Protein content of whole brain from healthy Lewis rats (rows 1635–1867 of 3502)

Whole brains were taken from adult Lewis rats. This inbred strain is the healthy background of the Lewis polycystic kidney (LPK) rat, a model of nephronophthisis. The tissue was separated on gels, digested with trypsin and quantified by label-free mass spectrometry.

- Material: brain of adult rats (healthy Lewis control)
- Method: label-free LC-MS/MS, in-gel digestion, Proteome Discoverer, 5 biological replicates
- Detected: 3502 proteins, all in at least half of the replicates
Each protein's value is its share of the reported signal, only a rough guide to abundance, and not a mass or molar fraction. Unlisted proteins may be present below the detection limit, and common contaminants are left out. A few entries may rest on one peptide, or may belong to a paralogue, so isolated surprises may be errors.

- XP_006228777.1 (eukaryotic translation initiation factor 3 subunit K isoform X1) | 39 ppm
- NP_001108511.1 (AP-3 complex subunit sigma-2) | 39 ppm
- Cops3 (COP9 signalosome complex subunit 3) | 39 ppm
- XP_017447983.1 (cortactin-binding protein 2 isoform X1) | 39 ppm
- Ero1a (ERO1-like protein alpha) | 39 ppm
- Psmc3 (26S proteasome regulatory subunit 6A) | 38 ppm
- Inpp5j (Phosphatidylinositol 4,5-bisphosphate 5-phosphatase A) | 38 ppm
- Adrm1 (Proteasomal ubiquitin receptor ADRM1) | 38 ppm
- Sv2c (Synaptic vesicle glycoprotein 2C) | 38 ppm
- XP_017443114.1 (60S ribosomal protein L23a-like isoform X2) | 38 ppm
- NP_001178801.1 (Syntaxin-binding protein 6) | 38 ppm
- NP_001099879.1 (Beta-actin-like protein 2) | 38 ppm
- XP_001079962.1 (bolA-like protein 2) | 38 ppm
- NP_001101576.1 (plexin-B2 precursor) | 38 ppm
- AAH91223.1 (p55 protein) | 38 ppm
- Fabp1 (Fatty acid-binding protein, liver) | 38 ppm
- XP_006254757.1 (AP-3 complex subunit sigma-1 isoform X3) | 38 ppm
- Pcyt2 (Ethanolamine-phosphate cytidylyltransferase) | 38 ppm
- Bhmt (Betaine--homocysteine S-methyltransferase 1) | 38 ppm
- Gad1 (Glutamate decarboxylase 1) | 38 ppm
- NP_001102874.1 (Ras suppressor protein 1) | 38 ppm
- NP_001093984.1 (Centrosomal protein of 76 kDa) | 38 ppm
- XP_008759314.1 (rap guanine nucleotide exchange factor 2 isoform X1) | 38 ppm
- EDL96368.1 (rCG32280, isoform CRA_d) | 38 ppm
- NP_077373.2 (abl interactor 1) | 37 ppm
- EDM09729.1 (cytochrome b5 reductase 1) | 37 ppm
- XP_003750865.1 (heterogeneous nuclear ribonucleoprotein A/B isoform X1) | 37 ppm
- XP_006233256.1 (sortilin isoform X1) | 37 ppm
- XP_006228350.1 (60S ribosomal protein L28 isoform X1) | 37 ppm
- EDL98822.1 | 37 ppm
- Ssb (Lupus La protein homolog) | 37 ppm
- Mtor (Serine/threonine-protein kinase mTOR) | 37 ppm
- NP_001121022.1 (sorting nexin-4) | 37 ppm
- XP_006254134.1 (cullin-2 isoform X1) | 37 ppm
- Rmdn3 (Regulator of microtubule dynamics protein 3) | 37 ppm
- NP_783193.2 (heterogeneous nuclear ribonucleoprotein r) | 37 ppm
- XP_006221478.1 (serrate RNA effector molecule homolog isoform X2) | 37 ppm
- XP_006251686.1 (annexin A7 isoform X1) | 37 ppm
- XP_006254248.1 (presequence protease, mitochondrial isoform X1) | 37 ppm
- NP_001003978.1 (Eukaryotic peptide chain release factor GTP-binding subunit ERF3A) | 37 ppm
- NP_001100611.1 (protein phosphatase ptc7 homolog) | 37 ppm
- AAQ91067.1 | 37 ppm
- Acan (Aggrecan core protein) | 37 ppm
- EDL91426.1 (ADP-ribosylation factor-like 6 interacting protein 5, isoform CRA_b) | 37 ppm
- XP_008769647.1 (BDNF/NT-3 growth factors receptor isoform X1) | 37 ppm
- XP_006251817.1 (fermitin family homolog 2 isoform X1) | 37 ppm
- NP_001100796.1 (Kelch repeat and BTB domain-containing protein 11) | 37 ppm
- Cuta (Protein CutA) | 37 ppm
- Tomm22 (Mitochondrial import receptor subunit TOM22 homolog) | 37 ppm
- XP_006240284.1 (serine/threonine-protein phosphatase 2A 56 kDa regulatory subunit epsilon isoform isoform X1) | 37 ppm
- Alad (Delta-aminolevulinic acid dehydratase) | 36 ppm
- Cd82 (CD82 antigen) | 36 ppm
- Hdgf (Hepatoma-derived growth factor) | 36 ppm
- Tpr (Nucleoprotein TPR) | 36 ppm
- NP_001100705.1 (splicing factor 3A subunit 1) | 36 ppm
- EDL94148.1 (fragile histidine triad gene, isoform CRA_a) | 36 ppm
- Acsl3 (Fatty acid CoA ligase Acsl3) | 36 ppm
- Arhgap44 (Rho GTPase-activating protein 44) | 36 ppm
- Coq9 (Ubiquinone biosynthesis protein COQ9, mitochondrial) | 36 ppm
- Serpina3n (Serine protease inhibitor A3N) | 36 ppm
- Ap3m2 (AP-3 complex subunit mu-2) | 36 ppm
- EDL84223.1 (similar to vacuolar protein sorting 13C protein (predicted)) | 36 ppm
- EDL86312.1 (rCG38907, isoform CRA_b) | 36 ppm
- Slc25a18 (Mitochondrial glutamate carrier 2) | 36 ppm
- NP_114461.3 (NEDD8-activating enzyme E1 regulatory subunit) | 36 ppm
- H1-5 (Histone H1.5) | 36 ppm
- EDM17995.1 (tripeptidyl peptidase I, isoform CRA_a) | 35 ppm
- XP_006256922.1 (AP-1 complex subunit sigma-2 isoform X4) | 35 ppm
- Sh3glb2 (Endophilin-B2) | 35 ppm
- XP_008763882.1 (protein kinase C and casein kinase substrate in neurons 2 protein isoform X1) | 35 ppm
- EDM12558.1 (similar to chromosome 11 open reading frame2 (predicted), isoform CRA_a) | 35 ppm
- NP_001094220.1 (Succinyl-CoA ligase) | 35 ppm
- Coq5 (2-methoxy-6-polyprenyl-1,4-benzoquinol methylase, mitochondrial) | 35 ppm
- NP_001041512.1 (Receptor expression-enhancing protein 2) | 35 ppm
- Hmgcl (Hydroxymethylglutaryl-CoA lyase, mitochondrial) | 35 ppm
- Kyat1 (Kynurenine--oxoglutarate transaminase 1) | 35 ppm
- Caprin1 (Caprin-1) | 35 ppm
- AAF81193.1 (PDK2.1 pyruvate dehydrogenase kinase 2 subunit variant p45) | 35 ppm
- Ensa (Alpha-endosulfine) | 35 ppm
- EDM16462.1 (serine hydroxymethyl transferase 2 (mitochondrial)) | 35 ppm
- AAH61755.1 (SPARC-like 1 (Hevin)) | 35 ppm
- Snx5 (Sorting nexin-5) | 35 ppm
- XP_006240624.1 (serine/threonine-protein kinase MRCK beta isoform X1) | 35 ppm
- NP_001008562.1 (LIM and cysteine-rich domains protein 1) | 35 ppm
- NP_001102541.1 (ADP-ribosylation factor-like protein 8A) | 35 ppm
- Lypla2 (Acyl-protein thioesterase 2) | 34 ppm, seen in 4 of 5
- XP_006234337.1 (sodium-driven chloride bicarbonate exchanger isoform X1) | 34 ppm
- XP_017443824.1 (protein SOGA3) | 34 ppm
- Btbd8 (BTB/POZ domain-containing protein 8) | 34 ppm, seen in 4 of 5
- EDL75020.1 (oxysterol binding protein-like 1A, isoform CRA_b) | 34 ppm
- XP_001061874.2 (E3 ubiquitin-protein ligase RNF170) | 34 ppm
- Slc4a1 (Band 3 anion transport protein) | 34 ppm
- Armc10 (Armadillo repeat-containing protein 10) | 34 ppm
- NP_001007740.1 (GTP-binding protein SAR1a) | 34 ppm
- NP_001102488.1 (Ras-related protein Rab-9B) | 34 ppm
- XP_006224049.1 (soluble lamin-associated protein of 75 kDa isoform X1) | 34 ppm
- NP_001316085.1 (Transcription elongation factor A protein-like 5) | 34 ppm
- Psph (Phosphoserine phosphatase) | 34 ppm
- XP_008766092.1 (ADP-ribosylation factor 1 isoform X1) | 34 ppm
- XP_017451593.1 (SH3 domain-binding glutamic acid-rich-like protein 2 isoform X1) | 33 ppm
- Prepl (Prolyl endopeptidase-like) | 33 ppm
- Map1lc3b (Microtubule-associated protein 1 light chain 3 beta) | 33 ppm
- EDM09075.1 (farnesyltransferase, CAAX box, alpha, isoform CRA_a) | 33 ppm
- Mlec (Malectin) | 33 ppm
- Srr (Serine racemase) | 33 ppm
- XP_006225609.1 (protein 4.1 isoform X3) | 33 ppm
- XP_017451722.1 (band 4.1-like protein 3 isoform X2) | 33 ppm
- XP_006227500.1 (armadillo repeat-containing X-linked protein 4 isoform X1) | 33 ppm
- XP_008756250.1 (LOW QUALITY PROTEIN: 60S ribosomal protein L23-like) | 33 ppm
- Gria3 (Glutamate receptor 3) | 33 ppm
- Rpl26 (Large ribosomal subunit protein uL24) | 33 ppm
- Pitpnb (Phosphatidylinositol transfer protein beta isoform) | 33 ppm
- XP_008766652.1 (exocyst complex component 7 isoform X5) | 33 ppm
- XP_017455915.1 (glyceraldehyde-3-phosphate dehydrogenase-like isoform X1) | 33 ppm
- Rpl6 (Large ribosomal subunit protein eL6) | 33 ppm
- Pcsk1n (ProSAAS) | 33 ppm
- NP_620244.1 (cadherin-13 precursor) | 33 ppm
- Atp6ap2 (Renin receptor) | 33 ppm, seen in 4 of 5
- XP_006240414.1 (dynein light chain 1, axonemal isoform X1) | 33 ppm
- H1-0 (Histone H1.0) | 33 ppm
- Grm5 (Metabotropic glutamate receptor 5) | 33 ppm
- Esyt1 (Extended synaptotagmin-1) | 33 ppm
- XP_006256714.1 (ATP-dependent RNA helicase DDX3X isoform X2) | 33 ppm
- NP_001100533.1 (Cdc42 effector protein 4) | 33 ppm
- NP_446253.2 (SEC14-like protein 2) | 32 ppm
- Faah (Fatty-acid amide hydrolase 1) | 32 ppm
- Tf (Serotransferrin) | 32 ppm
- Rab3b (Ras-related protein Rab-3B) | 32 ppm
- EDL78702.1 (N-myristoyltransferase 2, isoform CRA_a) | 32 ppm
- XP_006243815.1 (NCK-interacting protein with SH3 domain isoform X1) | 32 ppm
- Ppm1a (Protein phosphatase 1A) | 32 ppm
- Igh-1a (Ig gamma-2B chain C region) | 32 ppm
- Dcxr (L-xylulose reductase) | 32 ppm
- XP_002729862.2 (WASH complex subunit strumpellin) | 32 ppm
- XP_008764414.1 (neural cell adhesion molecule 1 isoform X1) | 32 ppm
- NP_001101302.1 (Prostaglandin E synthase 2) | 32 ppm
- Gclm (Glutamate--cysteine ligase regulatory subunit) | 32 ppm
- Mras (Ras-related protein M-Ras) | 32 ppm
- EDL85967.1 (rCG63119, partial) | 32 ppm
- Kars1 (Lysine--tRNA ligase) | 32 ppm
- NP_001099994.1 (Acetyl-coenzyme A synthetase 2-like, mitochondrial) | 32 ppm
- XP_017457144.1 (rho-related BTB domain-containing protein 1 isoform X1) | 32 ppm
- XP_006242162.1 (ran GTPase-activating protein 1 isoform X1) | 32 ppm
- XP_006256144.1 (large proline-rich protein BAG6 isoform X1) | 32 ppm
- XP_006236078.1 (RNA-binding protein EWS isoform X1) | 32 ppm
- XP_017447832.1 (charged multivesicular body protein 4b isoform X1) | 32 ppm
- XP_006257253.1 (MICOS complex subunit MIC27 isoform X1) | 32 ppm
- XP_006239862.1 (adhesion G-protein coupled receptor F3 isoform X1) | 32 ppm
- XP_017444142.1 (asc-type amino acid transporter 1 isoform X1) | 32 ppm
- XP_006236471.1 (cullin-1 isoform X1) | 31 ppm, seen in 4 of 5
- EDL92597.1 (rCG51056, isoform CRA_c) | 31 ppm
- NP_001178526.1 (Pre-mRNA-splicing factor ATP-dependent RNA helicase DHX15) | 31 ppm
- EDL88123.1 (rCG52339, isoform CRA_b) | 31 ppm
- Kcna2 (Potassium voltage-gated channel subfamily A member 2) | 31 ppm
- Sult4a1 (Sulfotransferase 4A1) | 31 ppm
- S100a6 (Protein S100-A6) | 31 ppm
- XP_006236425.1 (acylglycerol kinase, mitochondrial isoform X1) | 31 ppm
- XP_017449720.1 (tetratricopeptide repeat protein 7B isoform X1) | 31 ppm
- XP_006243063.1 (oligoribonuclease, mitochondrial isoform X1) | 31 ppm
- XP_017456135.1 (protein FAM107B isoform X1) | 31 ppm
- XP_017449473.1 (neurexin-3 isoform X1) | 31 ppm
- NP_001103022.1 (Serine/arginine-rich splicing factor 1) | 31 ppm
- NP_001099406.1 (Iron-sulfur cluster assembly enzyme ISCU, mitochondrial) | 31 ppm, seen in 4 of 5
- Prxl2b (Prostamide/prostaglandin F synthase) | 31 ppm
- NP_446358.2 (glutathione reductase) | 31 ppm
- Fat2 (Protocadherin Fat 2) | 31 ppm
- XP_003750067.1 (peptidyl-prolyl cis-trans isomerase H) | 31 ppm
- NP_001100382.1 (NADH dehydrogenase [ubiquinone] 1 beta subcomplex subunit 3) | 31 ppm
- AAH58459.1 (ribosomal protein L21) | 31 ppm
- Fam210a (Protein FAM210A) | 31 ppm
- XP_006250077.1 (regulator of G-protein signaling 8 isoform X1) | 31 ppm
- EDM12578.1 (ADP-ribosylation factor-like 2, isoform CRA_a) | 31 ppm
- Rabif (Guanine nucleotide exchange factor MSS4) | 31 ppm
- Them6 (Protein THEM6) | 30 ppm
- Ap2a2 (AP-2 complex subunit alpha-2) | 30 ppm
- NP_062242.2 (inter-alpha-trypsin inhibitor heavy chain H4 precursor) | 30 ppm
- NP_001034124.2 (serine/arginine-rich splicing factor 7) | 30 ppm
- Ubl4a (Ubiquitin-like protein 4A) | 30 ppm
- Vsnl1 (Visinin-like protein 1) | 30 ppm
- Qki (KH domain-containing RNA-binding protein QKI) | 30 ppm
- Prpsap2 (Phosphoribosyl pyrophosphate synthase-associated protein 2) | 30 ppm
- NP_001093999.1 (thioredoxin-related transmembrane protein 4 precursor) | 30 ppm
- NP_001013062.1 (Quinone oxidoreductase-like protein 1) | 30 ppm
- Isca1 (Iron-sulfur cluster assembly 1 homolog, mitochondrial) | 30 ppm
- ACP50397.1 (NADH dehydrogenase subunit 1 (mitochondrion)) | 30 ppm
- NP_001101024.2 (Phosphatidylinositide phosphatase SAC2) | 30 ppm, seen in 4 of 5
- NP_001101122.1 (Sorting nexin-18) | 30 ppm
- XP_006235793.1 (ADP-ribosylation factor GTPase-activating protein 1 isoform X1) | 30 ppm
- XP_006230803.1 (dr1-associated corepressor isoform X1) | 30 ppm
- Svip (Small VCP/p97-interacting protein) | 30 ppm
- XP_006233050.1 (carbonic anhydrase 14 isoform X1) | 30 ppm
- EDL77813.1 (myosin Va, isoform CRA_c) | 30 ppm
- Sparc (SPARC) | 30 ppm
- XP_346278.4 (diphosphoinositol polyphosphate phosphohydrolase 3-alpha isoform X1) | 29 ppm
- BAA21561.1 | 29 ppm
- XP_017451943.1 (protein FAM126B isoform X1) | 29 ppm
- AAP88584.1 (TID-1 short isoform) | 29 ppm
- XP_006233995.1 (calcium-binding mitochondrial carrier protein SCaMC-2 isoform X3) | 29 ppm
- NP_445764.1 (Lipoamide acyltransferase component of branched-chain alpha-keto acid dehydrogenase complex, mitochondrial) | 29 ppm
- Gfm2 (Ribosome-releasing factor 2, mitochondrial) | 29 ppm
- NP_001032283.1 (valacyclovir hydrolase precursor) | 29 ppm
- XP_001058924.2 (thiosulfate sulfurtransferase/rhodanese-like domain-containing protein 3) | 29 ppm
- XP_017452667.1 (gamma-aminobutyric acid receptor subunit alpha-1 isoform X1) | 29 ppm
- Gdpd1 (Lysophospholipase D GDPD1) | 29 ppm
- NP_001099702.1 (Cleft lip and palate transmembrane protein 1) | 29 ppm
- Golga7 (Golgin subfamily A member 7) | 29 ppm
- XP_006235145.1 (1-phosphatidylinositol 4,5-bisphosphate phosphodiesterase beta-4 isoform X1) | 29 ppm
- NP_001032734.1 (Ras-related protein Rab-2B) | 29 ppm
- EDM15437.1 (cationic trypsinogen) | 29 ppm
- Rpl27a (Large ribosomal subunit protein uL15) | 29 ppm
- AAH63811.1 (Ribosomal protein L4) | 29 ppm
- NP_001102833.1 (Ras-related protein Rab-17) | 29 ppm
- Ostf1 (Osteoclast-stimulating factor 1) | 29 ppm
- Abhd16a (Phosphatidylserine lipase ABHD16A) | 28 ppm
- EDM00360.1 (transcription factor Pur-beta) | 28 ppm
- NP_001100488.2 (Rabankyrin-5) | 28 ppm
- EDL96520.1 (SCF apoptosis response protein 1, isoform CRA_c) | 28 ppm
- NP_001025071.1 (39S ribosomal protein L12, mitochondrial) | 28 ppm
- NP_001008366.1 (Target of Myb protein 1) | 28 ppm
- Dad1 (Dolichyl-diphosphooligosaccharide--protein glycosyltransferase subunit DAD1) | 28 ppm
- XP_006225061.1 (neural cell adhesion molecule L1-like protein isoform X2) | 28 ppm
- XP_017445118.1 (phospholemman isoform X1) | 28 ppm
- EDM15022.1 (Paraoxonase 2, isoform CRA_a) | 28 ppm
- Ces1c (Carboxylesterase 1C) | 28 ppm
- Gmps (GMP synthase [glutamine-hydrolyzing]) | 28 ppm
- XP_006231375.1 (insulin-degrading enzyme isoform X1) | 28 ppm
- Sord (Sorbitol dehydrogenase) | 28 ppm
- Gria1 (Glutamate receptor 1) | 28 ppm
- EDL97755.1 (phospholipase A2, activating protein, isoform CRA_a) | 28 ppm
- XP_017458650.1 (neuroblastoma-amplified sequence isoform X8) | 28 ppm
- EDM12386.1 (protein phosphatase 1, catalytic subunit, alpha isoform, isoform CRA_b) | 28 ppm
- Hcn2 (Potassium/sodium hyperpolarization-activated cyclic nucleotide-gated channel 2) | 28 ppm
- NP_001101037.1 (39S ribosomal protein L21, mitochondrial) | 28 ppm